Title: MGAL_10B086281 Large ribosomal subunit protein eL14 in Mytilus galloprovincialis

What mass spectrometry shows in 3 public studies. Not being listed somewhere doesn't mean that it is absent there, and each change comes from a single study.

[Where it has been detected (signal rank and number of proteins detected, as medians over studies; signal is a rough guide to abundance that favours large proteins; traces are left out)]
- hemocytes; rank 280 of 1100 (1 study)
- oocytes; rank 540 of 2700 (1 study)
- gill; rank 700 of 3600 (1 study)